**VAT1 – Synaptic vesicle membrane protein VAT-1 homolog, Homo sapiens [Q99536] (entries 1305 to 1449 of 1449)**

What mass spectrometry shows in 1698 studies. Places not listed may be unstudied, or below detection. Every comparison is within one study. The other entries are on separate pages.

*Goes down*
- EBV infection (4 days) vs uninfected, in primary B cells isolated from human peripheral blood and cultured: 2.5-fold (n=3)
- EBV infection (7 days) vs uninfected, in primary B cells isolated from human peripheral blood and cultured: 3.3-fold (n=3)
- EBV infection (14 days) vs uninfected, in primary B cells isolated from human peripheral blood and cultured: 4.1-fold (n=3)
- EBV infection (28 days) vs uninfected, in primary B cells isolated from human peripheral blood and cultured: 4.5-fold (n=3)
- adipogenic differentiation (14 days) vs undifferentiated, in human bone marrow-derived mesenchymal stromal cells expanded in culture: 2.3-fold (n=5)
- triple-negative breast tumor vs matched adjacent non-tumor tissue, in surgically resected breast tissue from patients with triple-negative breast cancer: 1.9-fold (n=9)
- 3D culture vs 2D culture, in human C3A hepatocellular carcinoma cells: 1.5-fold (n=3)
- 48 h after BCR stimulation vs before stimulation, in primary chronic lymphocytic leukemia B cells from peripheral blood of patients, cultured ex vivo: 1.6-fold (n=6)
- 96 h after BCR stimulation vs before stimulation, in primary chronic lymphocytic leukemia B cells from peripheral blood of patients, cultured ex vivo: 1.6-fold (n=6)
- colon tumour vs non-tumour mucosa, in extracellular vesicles isolated from the interstitium of human colon tissue: 2-fold (n=10)
- primary colorectal cancer tumour vs normal colon tissue, in formalin-fixed paraffin-embedded tissue from colorectal cancer patients: 1.5-fold (n=16)
- primary colorectal carcinoma vs normal adjacent mucosa, in colon tissue of patients with metastatic colorectal cancer: 2.1-fold (n=4)
- colorectal cancer tumor vs adjacent normal tissue, in colon tissue from colorectal cancer patients: 1.9-fold (n=45)
- interferon gamma (600 ng/ml, 48 h) vs DMSO vehicle control, in colorectal cancer patient-derived organoid cells expanded in culture: 1.6-fold (n=3)
- Plasmax vs DMEM culture medium, in human CRL-1620 brain cancer cells: 2.1-fold (n=3)
- USP18 knockout vs wild type, both treated with IFN, in human HAP1 cells: 1.7-fold (n=3)
- IFNα2a vs untreated, in USP18 knockout, in human HAP1 cells: 2-fold (n=3)
- BRG1 knockout after 8 months vs early time point, in human HCT116 colorectal cancer cells: 1.7-fold (n=2)
- ATPAF1, ATPAF2 and FMC1 triple knockout vs wild type, in mitoplasts from human HEK293 cells: 1.7-fold (n=2)
- day 12 of hepatogenic differentiation vs day 0 undifferentiated, in human induced pluripotent stem cells undergoing hepatogenic differentiation: 1.5-fold (n=4)
- day 2 vs day 0 of neuronal differentiation, in H9 human embryonic stem cells differentiating into induced neurons by NGN2 induction: 1.3-fold (n=2)
- day 4 vs day 0 of neuronal differentiation, in H9 human embryonic stem cells differentiating into induced neurons by NGN2 induction: 1.7-fold (n=2)
- day 6 vs day 0 of neuronal differentiation, in H9 human embryonic stem cells differentiating into induced neurons by NGN2 induction: 1.6-fold (n=2)
- day 8 vs day 0 of neuronal differentiation, in H9 human embryonic stem cells differentiating into induced neurons by NGN2 induction: 1.5-fold (n=2)
- iPSC 201B7 vs parental dermal fibroblasts, in human induced pluripotent stem cells 201B7 vs human dermal fibroblasts HDF1388 in culture: 3.5-fold (n=3)
- lesional vs non-lesional skin of psoriasis patients, in laser-microdissected inner epidermis (excluding stratum corneum) of human skin biopsies: 1.5-fold (n=8)
- lesional psoriasis skin vs healthy control skin, in laser-microdissected inner epidermis (excluding stratum corneum) of human skin biopsies: 2.1-fold (n=8)
- JC polyomavirus infection (day 21) vs mock infection, in small extracellular vesicles from the supernatant of human iPSC-derived astrocytes: 1.7-fold (n=4)
- JC polyomavirus infection (day 28) vs mock infection, in small extracellular vesicles from the supernatant of human iPSC-derived astrocytes: 1.6-fold (n=4)
- passage 0 vs day 17 of differentiation, in human induced pluripotent stem cells differentiated into keratinocytes in culture: 3.2-fold (n=5)
- chronic BRAF-inhibitor resistant vs parental, both DMSO-treated, in human K029A melanoma cells: 3.9-fold (n=3)
- ATP6V1E1 knockdown vs non-targeting control, in lysosomes isolated by Lyso-IP from human K562 CRISPRi cells (total lysosomal extract): 1.6-fold (n=3)
- imatinib-resistant ImR vs parental K562, both drug-free, in human K562 chronic myeloid leukemia cells and their imatinib-resistant derivative ImR: 1.5-fold (n=4)
- hepatocellular carcinoma vs intrahepatic cholangiocarcinoma on normal liver, in fresh-frozen tumour tissue from patients with liver or bile duct cancers: 2.1-fold (n=6)
- lung tumor vs normal tumor-adjacent tissue, in lung tissue of non-small cell lung cancer patients: 1.7-fold (n=25)
- fibrotic uninvolved airways vs non-fibrotic control airways, in airway cells laser-microdissected from human lung tissue sections: 1.9-fold (n=6)
- tamoxifen-resistant (TAMR) vs parental, both serum-starved and unstimulated, in human MCF7 breast cancer cells: 1.7-fold (n=3)
- tamoxifen-resistant (TAMR) cells with 4-hydroxytamoxifen vs parental cells in normal medium, in human MCF7 breast cancer cells: 1.7-fold (n=3)
- CX-5461 (18 h) vs untreated, in human MDA-MB-231 breast cancer cells: 1.5-fold (n=5)
- M1 polarization (LPS + IFN-gamma) vs M2 polarization (IL-4 + IL-13), in in vitro polarized macrophages derived from blood monocytes of healthy donors: 2-fold (n=3)
- neural progenitor cells vs pluripotent stem cells, in neural progenitor cells differentiated from human induced pluripotent stem cells vs human induced pluripotent stem cells: 2.9-fold (n=6)
- day 59 duct-like organoids vs day 13 pancreatic progenitors, in pancreatic cells differentiated in vitro from human embryonic stem cell line HUES8: 1.5-fold (n=3)
- 48 h after enzymatic dissociation vs undissociated monolayer, in human induced pluripotent stem cell-derived retinal pigment epithelium monolayers: 1.6-fold (n=3)
- 7 days after wounding vs 1 day after wounding, in full-thickness skin biopsies from leg wounds of healthy older adults: 1.4-fold (n=14)
- leiomyosarcoma vs undifferentiated pleomorphic sarcoma, in formalin-fixed paraffin-embedded soft tissue sarcoma tumours from patients: 1.7-fold (n=10)
- synovial sarcoma vs undifferentiated pleomorphic sarcoma, in formalin-fixed paraffin-embedded soft tissue sarcoma tumours from patients: 1.9-fold (n=8)
- 40 nM bis-HTE-dd-cGAMP for 18 h vs untreated, in human THP-1 monocytic cells: 1.7-fold (n=4)
- CPSF6 knockdown vs non-silencing control, both at 39 °C, in human U-2 OS osteosarcoma cells: 1.6-fold (n=4)
- reconditioning with whole blood vs decellularized, in tissue-engineered human veins: 1.4-fold (n=15)
- etoposide-resistant WERI-ETOR vs parental WERI-RB1, in human WERI-RB1 retinoblastoma cells: 1.9-fold (n=5)

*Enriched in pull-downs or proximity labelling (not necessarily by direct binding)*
- CD9-TurboID vs cytosolic TurboID, 240 min biotin, in streptavidin pull-downs of biotinylated proteins from CD9-knockout human A549 lung epithelial cells: quantified only in CD9 uninfected 240 min (n=3)
- extracellular vesicles vs conditioned medium, in extracellular vesicles from primary human adipose-derived stem/stromal cells cultured in serum-free medium vs conditioned medium of primary human adipose-derived stem/stromal cells cultured in serum-free medium: 9.3-fold (n=3)
- CLN3-HA pull-down under starvation vs control pull-down, in anti-HA immunoprecipitates from human ARPE19 cells with doxycycline-inducible CLN3-HA: 2.9-fold (n=3)
- x-alk-IAA probe with UV vs DMSO vehicle, in neutravidin pull-downs of clicked probe-labeled proteins from human epithelial cancer cells: quantified only in x-alk-IAA UV (n=4)
- x-alk-IAA probe with UV vs without UV, in neutravidin pull-downs of clicked probe-labeled proteins from human epithelial cancer cells: quantified only in x-alk-IAA UV (n=4)
- x-alk-TA probe with UV vs without UV, in neutravidin pull-downs of clicked probe-labeled proteins from human epithelial cancer cells: 2.6-fold (n=4)
- ARID1A antibody pull-down vs IgG control, in anti-ARID1A co-immunoprecipitations from human HBLAK urothelial cells: 5.9-fold (n=3)
- EPHB6-BirA*-FLAG pull-down vs YFP-BirA*-FLAG control, in streptavidin pull-downs from human Flp-In T-REx HEK293 cells expressing BirA* fusion proteins, treated with tetracycline and biotin: 5.3-fold (n=3)
- hydroxylamine-treated (S-palmitoylated protein enrichment) vs no hydroxylamine control, in acyl-biotin exchange streptavidin pull-downs from human HEK293 cells: 7.2-fold (n=4)
- anti-TOMM20 antibody vs control IgG, in antibody-guided proximity-labeling pull-downs from human HEK293T cells: 9-fold (n=3)
- 3xFLAG-DIDO1 ΔN pull-down vs empty vector, in anti-FLAG pull-downs from human HEK293T cells transiently transfected with 3xFLAG constructs: quantified only in DIDO1 ΔN (n=3)
- 3xFLAG-DIDO2 pull-down vs empty vector, in anti-FLAG pull-downs from human HEK293T cells transiently transfected with 3xFLAG constructs: quantified only in DIDO2 (n=3)
- 3xFLAG-DIDO3 pull-down vs empty vector, in anti-FLAG pull-downs from human HEK293T cells transiently transfected with 3xFLAG constructs: quantified only in DIDO3 (n=3)
- TOMM22-FLAG pull-down vs empty vector pull-down, in anti-FLAG pull-downs from mitochondria of human HEK293T cells: 3.2-fold (n=4)
- EPHA2-BirA*-FLAG BioID vs YFP-BirA*-FLAG control, in streptavidin pull-downs from human HEK293 T-REx cells expressing BirA*-FLAG fusions, induced with tetracycline and treated with biotin: 6.2-fold (n=3)
- NC-1 probe vs DMSO, in probe-labelled avidin pull-downs from human HepG2 cells: 18-fold (n=6)
- probe OXS008450 (5 uM) pull-down vs DMSO vehicle, in photo-affinity probe pull-downs from human HL-60 cells: quantified only in Probe (n=3)
- 3D spheroids (tumor-initiating cell enriched) vs 2D culture, in human L3.6pl pancreatic cancer cells: 1.4-fold (n=2)
- probe-labelled vs no-probe control, in normal tumor-adjacent tissue, in normal tumor-adjacent lung tissue of non-small cell lung cancer patients: 2.1-fold (n=10)
- Flag-UBL3 pull-down vs Flag empty vector, in anti-FLAG pull-downs from human MDA-MB-231 cells: 11-fold (n=3)
- Flag-UBL3 pull-down vs Flag-UBL3 C113/114A mutant pull-down, in anti-FLAG pull-downs from human MDA-MB-231 cells: 5.4-fold (n=3)
- NC-1 probe vs DMSO, in probe-labelled avidin pull-downs from human MDA-MB-231 cells: 49-fold (n=3)
- NC-1 probe vs DMSO, in probe-labelled desthiobiotin peptide enrichments from human MDA-MB-231 cells: quantified only in NC-1 probe (n=4)
- BirA*-KRasG12V pull-down vs BirA* alone, cells on plastic dishes, in streptavidin pull-downs from a human pancreatic cell line (KP4, Suit-2 or h6c7) expressing BirA* constructs: 10-fold (n=3)
- 3D spheres enriched for cancer stem cells vs adherent 2D culture, in primary high-grade serous ovarian cancer cells derived from patient ascites and cultured ex vivo: 3.2-fold (n=10)
- PP-2 probe (5 µM) vs null probe (20 µM), in biotin-azide Neutravidin pull-downs of photo-crosslinked probe-labelled proteins from human SJSA-1 cells: 2.2-fold (n=4)
- NS4A BioID vs negative control, in BioID proximity-labelled proteins from human T-REx HEK293 cells: 8.2-fold (n=4)
- NS4B BioID vs negative control, in BioID proximity-labelled proteins from human T-REx HEK293 cells: 5.7-fold (n=4)
- biotin-labelled surface pull-down vs no-biotin control, in surface-biotinylated proteins from human U-87 MG glioblastoma cells: 17-fold (n=3)
- surface-biotinylated capture vs control capture, normoxia, in streptavidin pull-downs from human U87MG glioma cells: 4.4-fold (n=3)
- endocytosed biotinylated capture vs control capture, normoxia, in streptavidin pull-downs from human U87MG glioma cells: 3.6-fold (n=3)
- ARID1A antibody pull-down vs IgG control, in anti-ARID1A co-immunoprecipitations from human UROtsa urothelial cells: quantified only in ARID1A IP (n=3)

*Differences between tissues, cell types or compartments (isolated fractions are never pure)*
- embryonal carcinoma cells vs foreskin fibroblasts, in Homo sapiens: 3.5-fold lower (n=3)
- late vs early endosomes, infected without amphotericin B, in Homo sapiens A549 cells: 1.8-fold higher (n=3)
- adipocyte-fraction EVs vs stromal vascular fraction EVs, in Homo sapiens extracellular vesicles: 1.9-fold lower (n=11)
- primary adipocytes vs stromal vascular fraction, in Homo sapiens: 1.7-fold lower (n=7)
- EV-rich SEC fraction vs bulk protein SEC fraction, in Homo sapiens ascites: 33-fold higher (n=12)
- blood outgrowth endothelial cells vs umbilical vein endothelial cells, both untreated, in Homo sapiens: 2-fold higher (n=3)
- density fraction 4 (endo-lysosomal-enriched EVs) vs fraction 1 (plasma membrane-enriched EVs), in extracellular vesicles isolated by density gradient from postmortem brain tissue of individuals with Alzheimer's disease: 1.5-fold lower (n=8)
- immune-enriched vs tumor-enriched cellular neighborhood, in archival FFPE triple-negative breast cancer tissue, laser-microdissected cellular neighborhoods: 2.9-fold higher (n=4)
- CAF secretome vs colorectal cancer cell secretome, in Homo sapiens culture medium: 1.8-fold higher (n=9)
- P1 vs P2 subpopulation, in small extracellular vesicles from human cardiac progenitor cell cultures, SEC-separated: 2.1-fold higher (n=4)
- DCX-YFP positive vs negative cells, time point 2, in FACS-sorted cells from human cerebral organoids carrying a DCX-YFP reporter: 2.9-fold higher (n=3)
- cortical plate vs ventricular zone, in microdissected layers of human developing neocortex: 2.6-fold higher (n=4, technical repeats)
- nucleus vs cytoplasm in mock-infected cells, in Homo sapiens cultured cells: 8.1-fold lower (n=4)
- cultured fibroblasts vs cultured keratinocytes, in Homo sapiens: 3.9-fold higher (n=5)
- supermeres vs extracellular vesicle pellet, 3D culture, in conditioned medium of human DiFi colorectal cancer cells: 12-fold lower (n=3)
- embryonic stem cells vs foreskin fibroblasts, in Homo sapiens: 3.5-fold lower (n=3)
- epithelium overlying fibroblastic foci vs IPF alveoli, in laser-capture microdissected formalin-fixed lung tissue from humans: 2.1-fold lower (n=11)
- fibroblasts vs iPSCs, in Homo sapiens: 2.7-fold higher (n=3)
- foreskin fibroblasts vs H9 embryonic stem cells, in Homo sapiens: 1.6-fold higher (n=3)
- foreskin fibroblasts vs HS980 embryonic stem cells, in Homo sapiens: 1.4-fold higher (n=3)
- nuclear vs cytoplasmic fraction, mock-infected, in Homo sapiens foreskin fibroblasts: 11-fold lower (n=3)
- tumor cell regions vs cancer-associated fibroblast regions, in Homo sapiens: 2.3-fold higher (n=3)
- red HAVOC partition vs bulk section, in FFPE IDH-wild-type glioblastoma tissue sections: 1.9-fold lower (n=3)
- yellow vs red HAVOC partition, in FFPE IDH-wild-type glioblastoma tissue sections: 2.2-fold higher (n=3)
- HCT116 vs HCT15 cells, both with BSA vehicle, in Homo sapiens: 2.2-fold higher (n=6)
- nuclear fraction vs cytoplasmic fraction, in Homo sapiens HEK293F cells: 18-fold lower (n=4)
- hepatic stellate cells vs hepatocytes, in Homo sapiens: 8.6-fold higher (n=3)
- HT-29 cells vs iPSCs, in Homo sapiens: 1.8-fold lower (n=3)
- Huh-7 Lunet hepatoma cells vs HEK293 cells, in Homo sapiens: 1.8-fold higher (n=4)
- HUVECs vs iPSCs, in Homo sapiens: 5.4-fold higher (n=3)
- hiPS cells vs HEK293 cells, both carrying inducible KRAB-dCas9, in Homo sapiens: 2.4-fold higher (n=3)
- neurites vs somata, wild-type ZNF804A, in Homo sapiens iPSC-derived cortical neurons: 2-fold higher (n=5)
- 100,000 g pellet vs 10,000 g pellet, in extracellular vesicles from conditioned medium of human Jurkat cells: 1.6-fold higher (n=3)
- KURAMOCHI vs OVSAHO cells, in Homo sapiens: 2.8-fold higher (n=6)
- KURAMOCHI vs NIHOVCAR3 cells, in Homo sapiens: 2-fold higher (n=6)
- liver sinusoidal endothelial cells vs hepatocytes, in Homo sapiens: 4.2-fold higher (n=3)
- blood vessels vs alveoli, in laser-microdissected formalin-fixed paraffin-embedded lung sections from people with idiopathic pulmonary fibrosis: 7.8-fold higher (n=3)
- MoVes vs small EVs, in extracellular vesicles from human MDA-MB-231 breast cancer cells: 1.6-fold higher (n=3)
- monocytes vs CD8+ T cells, in Homo sapiens: 3.2-fold higher (n=4)
- extracellular vesicle fraction vs soluble factor fraction, in serum-free conditioned medium of human MRC5 lung fibroblasts: 4.3-fold lower (n=5)
- nucleus vs whole cell input, in human neural stem cells: 2.1-fold lower (n=4)
- nucleus vs cytosol, in human neural stem cells: 2.5-fold lower (n=4)
- islets vs exocrine tissue, non-pregnant, in Homo sapiens: 2.8-fold higher (n=6)
- stroma vs tumor epithelium, in Homo sapiens: 2.6-fold higher (n=15)
- PC3 vs 22RV1 cells, both vehicle controls in full medium, in Homo sapiens: 3.1-fold higher (n=2)
- RKO cells vs iPSCs, in Homo sapiens: 2-fold lower (n=3)
- SCC-25 cells vs HSC-6 cells, in Homo sapiens: 9-fold higher (n=3)
- spinal cord vs cerebral cortex, in formalin-fixed paraffin-embedded mid-gestation human fetal brain tissue (14-16 gestational weeks): 3.8-fold higher (n=6)
- small extracellular vesicles vs cell lysate, in human SW480 colorectal cancer cells: 15-fold higher (n=3)
- large extracellular vesicles vs cell lysate, in human SW480 colorectal cancer cells: 12-fold higher (n=3)
- small membrane-bound remnants vs cell lysate, in human SW480 colorectal cancer cells: 6.4-fold higher (n=3)
- small extracellular vesicles vs cell lysate, in human SW620 colorectal cancer cells: 28-fold higher (n=3)
- large extracellular vesicles vs cell lysate, in human SW620 colorectal cancer cells: 31-fold higher (n=3)
- small membrane-bound remnants vs cell lysate, in human SW620 colorectal cancer cells: 16-fold higher (n=3)
- extracellular vesicles vs whole cell lysate, in Homo sapiens trophectoderm stem cells: 3.5-fold higher (n=6)
- white matter vs cortex in control brain, in laser-microdissected formalin-fixed post-mortem human brain tissue: 3.5-fold higher (n=3)

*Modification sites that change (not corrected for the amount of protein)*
- K61 acetylation (Q99536): HDAC3 knockout with catalytically inactive HDAC3 vs wild type, in human HAP1 cells: 1.8-fold higher (n=3)
- S18 phosphorylation (Q99536): SCF (8 min) vs untreated, in human skin-derived mast cells cultured from skin: 13-fold higher (n=3)
- S18 phosphorylation (Q99536): SCF (30 min) vs untreated, in human skin-derived mast cells cultured from skin: 18-fold higher (n=3)
- S18 phosphorylation (Q99536): SCF (8 min) vs untreated, in human skin-derived mast cells cultured from foreskin tissue: 13-fold higher (n=3)
- S18 phosphorylation (Q99536): SCF (30 min) vs untreated, in human skin-derived mast cells cultured from foreskin tissue: 18-fold higher (n=3)
- T109 phosphorylation (Q99536): SCF (30 min) vs untreated, in human skin-derived mast cells cultured from skin: 2.5-fold higher (n=3)
- T109 phosphorylation (Q99536): SCF (30 min) vs untreated, in human skin-derived mast cells cultured from foreskin tissue: 2.5-fold higher (n=3)